# LOC100791148 Stress-response A/B barrel domain-containing protein in Glycine max

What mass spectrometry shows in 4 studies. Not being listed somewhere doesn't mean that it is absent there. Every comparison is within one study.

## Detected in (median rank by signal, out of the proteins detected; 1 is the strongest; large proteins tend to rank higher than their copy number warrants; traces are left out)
- seed	#420 of 3500 (1 study)
- leaf	#1200 of 4500 (2 studies, 1000 to 1300)
- alternative protein food	#1200 of 4300 (1 study)